**Homo sapiens SPINT1 (Kunitz-type protease inhibitor 1) [O43278] (entries 1 to 235 of 471)**

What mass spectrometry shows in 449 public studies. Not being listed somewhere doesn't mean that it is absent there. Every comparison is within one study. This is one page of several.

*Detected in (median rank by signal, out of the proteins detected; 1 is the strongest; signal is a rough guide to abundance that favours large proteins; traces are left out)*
* 3D intestinal model | rank 130 of 1100 (1 study)
* 3D intestinal model (Homo sapiens with Entamoeba histolytica) | rank 230 of 1200 (1 study)
* amniotic fluid | rank 290 of 1700 (2 studies, 250 to 320)
* induced hepatocytes | rank 530 of 5900 (1 study)
* uterine fluid | rank 350 of 2400 (1 study)
* placenta barrier model | rank 650 of 7000 (1 study)
* 1411H cells | rank 380 of 2100 (1 study)
* LS1034 cells | rank 760 of 7900 (1 study)
* bronchoalveolar lavage fluid | rank 390 of 1900 (4 studies, 310 to 670)
* Hep3B2.1-7 cells | rank 760 of 6600 (1 study)
* OE33 cells | rank 700 of 5500 (1 study)
* semen | rank 260 of 720 (1 study)
* KM12L4a cells | rank 740 of 5600 (1 study)
* N/TERT-1 keratinocytes | rank 840 of 6900 (1 study)
* pancreatic cancer cell lines | rank 610 of 3500 (1 study)
* urine | rank 410 of 1300 (10 studies, middle half 340 to 510)
* HCT-15 cells | rank 900 of 5900 (2 studies, 520 to 1300)
* intestinal organoid monolayers (Homo sapiens with microbial community) | rank 930 of 6300 (1 study)
* HT-29 cells | rank 1000 of 7100 (6 studies, 510 to 2800)
* TT cells | rank 1100 of 8100 (1 study)
* SU.86.86 cells | rank 1100 of 7900 (1 study)
* astrocytes (Homo sapiens with Human immunodeficiency virus 1 with Severe acute respiratory syndrome coronavirus 2) | rank 1000 of 5600 (1 study)
* colon goblet cells | rank 1100 of 6800 (1 study)
* BT-20 cells | rank 1200 of 8100 (1 study)
* stratum corneum | rank 810 of 3500 (1 study)
* endometrial organoids | rank 450 of 1100 (1 study)
* hair shaft | rank 290 of 440 (1 study)
* BxPC-3 cells | rank 680 of 2400 (1 study)
* tear fluid | rank 730 of 2700 (6 studies, 580 to 1100)
* mature monocyte-derived dendritic cells | rank 900 of 3800 (1 study)
* T47D cells | rank 900 of 3800 (5 studies, 840 to 2900)
* NCI-H1568 cells | rank 1300 of 7200 (1 study)
* bronchial epithelial cells (Homo sapiens with Severe acute respiratory syndrome coronavirus 2) | rank 1100 of 5400 (1 study)
* RMG-1 cells | rank 750 of 2500 (1 study)
* astrocytes (Homo sapiens with Severe acute respiratory syndrome coronavirus 2) | rank 1100 of 5600 (1 study)
* OECM-1 cells | rank 1200 of 6700 (1 study)
* RERF-LC-KJ cells | rank 880 of 3300 (1 study)
* sputum | rank 480 of 960 (1 study)
* nasal secretions | rank 580 of 1400 (1 study)
* vagina (microbial community with Homo sapiens) | rank 360 of 520 (1 study)
* bronchial epithelial cells | rank 1100 of 4600 (2 studies, 810 to 1300)
* bronchial epithelial cells (Homo sapiens with Severe acute respiratory syndrome-related coronavirus) | rank 1200 of 5400 (1 study)
* saliva | rank 460 of 820 (5 studies, 210 to 520)
* sweat | rank 490 of 920 (2 studies, 470 to 520)
* jejunal enteroids | rank 1400 of 6700 (1 study)
* monocyte-derived mature dendritic cells | rank 1100 of 3900 (1 study)
* jejunal enterocytes | rank 1400 of 6200 (1 study)
* gastric cancer cell lines | rank 1500 of 7500 (1 study)
* esophagus | rank 1000 of 3400 (5 studies, 610 to 2000)
* enteroids | rank 1400 of 6300 (1 study)
* trophectoderm-like cells | rank 1700 of 8600 (1 study)
* KM12 cells | rank 1400 of 5500 (2 studies, 730 to 2000)
* mature monocyte-derived dendritic cells (Homo sapiens with human herpesvirus 2) | rank 1100 of 3800 (1 study)
* HBLAK cells | rank 910 of 2400 (1 study)
* KM12C cells | rank 1500 of 6800 (1 study)
* HPAC cells | rank 910 of 2400 (3 studies, 740 to 1400)
* maternal-fetal contact region | rank 650 of 1200 (1 study)
* Caco-2 cells | rank 1300 of 4900 (4 studies, 860 to 1600)
* skin organoid epidermis | rank 1600 of 7100 (1 study)
* OVCAR-3 cells | rank 1800 of 8700 (2 studies, 1600 to 1900)
* mature monocyte-derived dendritic cells (Homo sapiens with human herpesvirus 1) | rank 1200 of 3800 (1 study)
* H441 cells | rank 1700 of 7600 (3 studies, 1400 to 2700)
* KM12SM cells | rank 1600 of 6700 (1 study)
* monocyte-derived mature dendritic cells (Homo sapiens with Human alphaherpesvirus 2) | rank 1200 of 3900 (1 study)
* BPH1 cells | rank 780 of 1600 (1 study)
* CFPAC-1 cells | rank 930 of 2200 (2 studies, 860 to 1000)
* DLD-1 cells | rank 1300 of 4200 (8 studies, middle half 1000 to 1700)
* HaCaT cells (Homo sapiens with Human alphaherpesvirus 1) | rank 1500 of 5800 (1 study)
* Caco-2 cells (Homo sapiens with Severe acute respiratory syndrome coronavirus 2) | rank 1400 of 5100 (4 studies, 850 to 2200)
* jejunal mucosa | rank 1600 of 6400 (1 study)
* SW48 cells | rank 1200 of 3400 (1 study)
* monocyte-derived mature dendritic cells (Homo sapiens with Human alphaherpesvirus 1) | rank 1300 of 3900 (1 study)
* Huh7 cells (Homo sapiens with Severe acute respiratory syndrome coronavirus 2) | rank 1300 of 4200 (1 study)
* MCF10A cells | rank 1700 of 6800 (6 studies, 850 to 2200)
* HCC1937 cells | rank 1300 of 4100 (1 study)
* low-grade serous ovarian carcinoma cell lines | rank 1600 of 5500 (1 study)
* embryonic stem cells | rank 1800 of 7100 (6 studies, 1500 to 5600)
* VM-Cub-1 cells | rank 1000 of 2400 (1 study)
* PL45 cells | rank 1100 of 2500 (1 study)
* tumor | rank 1700 of 6200 (1 study)
* placenta | rank 1000 of 2100 (2 studies, 960 to 1000)
* HBEC3-KT cells | rank 1500 of 4600 (1 study)
* HaCaT cells | rank 1900 of 7100 (4 studies, 910 to 4800)
* intestinal epithelial cell monolayers | rank 1700 of 5500 (1 study)
* cerebrospinal fluid | rank 800 of 1200 (7 studies, 380 to 1100)
* gingival crevicular fluid (Homo sapiens with microbial community) | rank 1100 of 2500 (1 study)
* embryo | rank 790 of 1200 (1 study)
* NCI-H292 cells | rank 1100 of 2000 (1 study)
* SNU-C5 cells (Homo sapiens with Escherichia coli) | rank 2200 of 9100 (1 study)
* HPAF-II cells | rank 1400 of 3800 (2 studies, 1100 to 1800)
* SNU-423 cells | rank 1900 of 6600 (1 study)
* BeWo b30 cells | rank 1500 of 4000 (1 study)
* pancreatic tumor epithelium | rank 1300 of 3200 (1 study)
* colon organoids | rank 1700 of 5400 (2 studies, 1600 to 1800)
* colorectal adenoma | rank 1700 of 5200 (2 studies, 1600 to 1800)
* honeycomb cyst airway | rank 1400 of 3500 (1 study)
* SNU-C5 cells | rank 2200 of 8000 (1 study)
* epidermis | rank 1200 of 2200 (2 studies, 680 to 1600)
* ovarian carcinoma | rank 1600 of 4400 (1 study)
* tumor interstitial fluid | rank 1200 of 2200 (1 study)
* Panc 10.05 cells | rank 1800 of 5500 (1 study)
* MKN45 cells | rank 1200 of 2400 (1 study)
* astrocytes | rank 1800 of 5600 (1 study)
* intestine | rank 1200 of 2400 (2 studies, 1100 to 1300)
* esophageal epithelium | rank 1200 of 2500 (1 study)
* induced pluripotent stem cells | rank 2100 of 7300 (17 studies, middle half 1900 to 2500)
* RT-112 cells | rank 1300 of 2600 (2 studies, 920 to 1600)
* BT-474 cells | rank 2200 of 8000 (2 studies, 2000 to 2500)
* stem cell-derived islets | rank 1700 of 4700 (1 study)
* nasal epithelium ALI culture | rank 1700 of 4300 (1 study)
* trophoblast stem cells | rank 1900 of 5200 (2 studies, 1100 to 2700)
* Calu-3 cells | rank 2300 of 7400 (2 studies, 1700 to 2900)
* kidney | rank 2100 of 6400 (1 study)
* NIH:OVCAR-3 cells | rank 1800 of 4900 (1 study)
* ovarian tumor | rank 2300 of 7300 (3 studies, 1700 to 2300)
* transplanted colon organoids | rank 1800 of 4700 (1 study)
* hESC-derived organoids | rank 2300 of 7200 (1 study)
* Capan-2 cells | rank 1300 of 2400 (3 studies, 1300 to 1900)
* placental villi | rank 1500 of 3200 (1 study)
* iPS cells | rank 1800 of 4300 (3 studies, 1000 to 2100)
* urothelial cells (Homo sapiens with BK polyomavirus) | rank 2400 of 7500 (1 study)
* colorectal tumor | rank 2200 of 6100 (3 studies, 2000 to 2600)
* PEO1 cells | rank 2200 of 6300 (1 study)
* colorectal cancer organoids | rank 1900 of 4600 (4 studies, 730 to 2900)
* pancreatic islets | rank 2100 of 5800 (2 studies, 1300 to 3000)
* craniopharyngioma | rank 2000 of 5300 (1 study)
* CaOV3 cells | rank 2000 of 5000 (1 study)
* 22Rv1 cells | rank 2200 of 6000 (5 studies, 1100 to 4300)
* organotypic epidermis | rank 2300 of 6700 (1 study)
* alveolar type 2 epithelial cells | rank 1400 of 2600 (1 study)
* placental villi (Homo sapiens with Zika virus) | rank 1600 of 3200 (1 study)
* Merkel cell carcinoma xenograft tumor (Homo sapiens with Mus musculus) | rank 2900 of 11000 (1 study)
* pancreas | rank 2200 of 6200 (1 study)
* urothelial cells | rank 2500 of 7500 (1 study)
* iPSC-derived cardiomyocytes | rank 2700 of 8800 (2 studies, 2600 to 2800)
* ABC-1 cells | rank 1600 of 3300 (1 study)
* HCT116 cells | rank 2200 of 6000 (25 studies, middle half 1800 to 2600)
* nasal epithelium ALI culture (Homo sapiens with Severe acute respiratory syndrome coronavirus 2) | rank 1900 of 4300 (1 study)
* luminal progenitor cells | rank 2200 of 5800 (1 study)
* ileum | rank 1700 of 3500 (1 study)
* pancreatic duct-like organoids | rank 2100 of 5200 (2 studies, 1200 to 3000)
* Calu-3 cells (Homo sapiens with Severe acute respiratory syndrome coronavirus 2) | rank 2500 of 7400 (3 studies, 2000 to 3000)
* LNCaP cells | rank 2300 of 6300 (5 studies, 1200 to 3600)
* HGEK-16 gingival keratinocytes (Homo sapiens with Aggregatibacter actinomycetemcomitans) | rank 1700 of 3300 (1 study)
* bile duct | rank 2000 of 4600 (1 study)
* epidermis of skin equivalent | rank 1800 of 3700 (1 study)
* sperm | rank 1500 of 2600 (5 studies, 710 to 2700)
* lung tumor | rank 2400 of 6600 (3 studies, 2400 to 3200)
* SW480 cells | rank 2500 of 6700 (6 studies, 1700 to 4500)
* iPSC-derived cardiomyocyte differentiation culture | rank 2000 of 4400 (1 study)
* prostate cancer cells | rank 2700 of 8400 (2 studies, 1200 to 4300)
* colon mucosa | rank 2000 of 4200 (3 studies, 1600 to 2000)
* exocrine pancreas | rank 2500 of 6700 (1 study)
* MCF-7 cells | rank 2500 of 6900 (17 studies, middle half 2100 to 2800)
* AsPC-1 cells | rank 2500 of 6700 (1 study)
* KYSE-270 cells | rank 2800 of 8300 (1 study)
* H9 embryonic stem cells | rank 2100 of 4600 (1 study)
* HGEK-16 gingival keratinocytes (Homo sapiens with Aggregatibacter aphrophilus with Aggregatibacter actinomycetemcomitans) | rank 1800 of 3300 (1 study)
* microglia | rank 2700 of 7200 (1 study)
* HGEK-16 gingival keratinocytes | rank 1800 of 3100 (1 study)
* HFFF2 cells (Homo sapiens with Human betaherpesvirus 5) | rank 2600 of 6800 (1 study)
* CHLA-266 cells | rank 1700 of 2700 (1 study)
* COR-L24 cells | rank 3000 of 8500 (1 study)
* hepatocyte-like cells | rank 1800 of 3300 (1 study)
* GP2d cells | rank 2500 of 6200 (1 study)
* Ishikawa cells | rank 2400 of 5400 (2 studies, 2200 to 2500)
* choroid plexus organoids | rank 2600 of 6300 (1 study)
* LNCaP AI cells | rank 2700 of 6700 (1 study)
* HGEK-16 gingival keratinocytes (Homo sapiens with Aggregatibacter aphrophilus) | rank 1900 of 3300 (1 study)
* AGS cells | rank 2400 of 5300 (3 studies, 2100 to 3600)
* urinary bladder | rank 2300 of 4600 (1 study)
* epidermal keratinocytes | rank 2000 of 3400 (2 studies, 1300 to 2700)
* RKO cells | rank 2500 of 5200 (5 studies, 1800 to 4500)
* keratinocytes | rank 2300 of 4200 (4 studies, 1500 to 2900)
* skin | rank 2500 of 5000 (4 studies, 510 to 3100)
* HSC-6 cells | rank 2000 of 3200 (1 study)
* SW1990 cells | rank 2900 of 7000 (1 study)
* metastatic pancreatic ductal adenocarcinoma tumor | rank 3000 of 7000 (1 study)
* MDA-MB-231 cells | rank 2800 of 6200 (4 studies, 1600 to 4000)
* NCI-H660 cells | rank 3500 of 9500 (1 study)
* foreskin fibroblasts | rank 3400 of 9000 (1 study)
* OE19 cells | rank 2100 of 3200 (1 study)
* EBC-1 cells | rank 2600 of 5000 (2 studies, 1600 to 3600)
* CuFi-5 cells | rank 2200 of 3700 (1 study)
* rectal cancer | rank 2300 of 4000 (1 study)
* mammary xenograft tumor (Homo sapiens with Mus musculus) | rank 3400 of 8100 (1 study)
* LS174T cells | rank 2600 of 4700 (2 studies, 1800 to 3400)
* naive pluripotent stem cells | rank 2500 of 4300 (1 study)
* pancreatic tumor | rank 3500 of 8200 (2 studies, 3400 to 3500)
* embryoid bodies | rank 2600 of 4700 (1 study)
* urothelial tumoroids | rank 2400 of 3800 (1 study)
* urothelial tumor cells | rank 2400 of 3700 (1 study)
* colon | rank 2700 of 4600 (4 studies, 1000 to 3000)
* MDA-MB-415 cells | rank 2500 of 4000 (1 study)
* MDA-MB-468 cells | rank 3200 of 6700 (3 studies, 2000 to 4200)
* pluripotent stem cells | rank 3000 of 5600 (1 study)
* A431 cells | rank 3600 of 8000 (2 studies, 1900 to 5200)
* OCI-Ly1 cells | rank 3600 of 7900 (1 study)
* Huh7 cells (Homo sapiens with SARS coronavirus) | rank 3200 of 6500 (1 study)
* MCF7 and T47D cells | rank 3500 of 7400 (1 study)
* SKM-1 cells | rank 3200 of 6000 (1 study)
* HFFF-TERT fibroblasts (Homo sapiens with Human betaherpesvirus 5) | rank 3600 of 7800 (1 study)
* breast tumor | rank 2800 of 4600 (3 studies, 820 to 2900)
* renal proximal tubular epithelial cells | rank 3600 of 7500 (1 study)
* monocyte-derived macrophages | rank 3200 of 5800 (4 studies, 2500 to 3500)
* lentoid bodies | rank 3900 of 8700 (1 study)
* Huh7 cells | rank 3600 of 7300 (4 studies, 1200 to 5300)
* oral squamous cell carcinoma | rank 2800 of 4600 (1 study)
* LS180 cells | rank 4400 of 11000 (1 study)
* renal proximal tubular epithelial cells (Homo sapiens with BK polyomavirus) | rank 3700 of 7500 (1 study)
* breast | rank 3500 of 6600 (2 studies, 3300 to 3700)
* endometrium | rank 2700 of 4000 (1 study)
* prostate | rank 2900 of 4700 (2 studies, 1600 to 4300)
* cultured cancer cells | rank 3900 of 8300 (1 study)
* cerebral organoids | rank 3200 of 5400 (1 study)
* OKF6/TERT1 cells | rank 2800 of 4100 (1 study)
* lung | rank 3400 of 5800 (3 studies, 950 to 3700)
* limbal epithelial stem cells | rank 2800 of 4100 (1 study)
* pancreatic neuroendocrine neoplasm | rank 3700 of 7000 (1 study)
* liver metastasis | rank 3800 of 7000 (1 study)
* SW620 cells | rank 3700 of 6800 (3 studies, 2800 to 3900)
* EGI-1 cells | rank 3400 of 5800 (1 study)
* HAP1 cells | rank 3800 of 7100 (5 studies, 1200 to 6100)
* prostate cancer organoids | rank 3800 of 7100 (1 study)
* blastocyst | rank 3500 of 5800 (1 study)
* head and neck squamous cell carcinoma tumor | rank 4400 of 9200 (1 study)
* HEK293 cells | rank 4000 of 7300 (6 studies, 2000 to 6100)
* THP-1 macrophages | rank 3800 of 6300 (2 studies, 3100 to 4400)
* Jurkat cells | rank 4100 of 7500 (3 studies, 3700 to 4400)
* VCaP cells | rank 3800 of 6300 (2 studies, 3600 to 4000)
* germinal vesicle oocytes | rank 3700 of 6000 (1 study)
* SW1463 cells | rank 4500 of 8600 (1 study)
* exocrine pancreas parenchyma | rank 3800 of 5900 (1 study)
* glioma stem cells | rank 4200 of 7000 (1 study)
* MM.1S cells | rank 3900 of 6100 (4 studies, 3400 to 4200)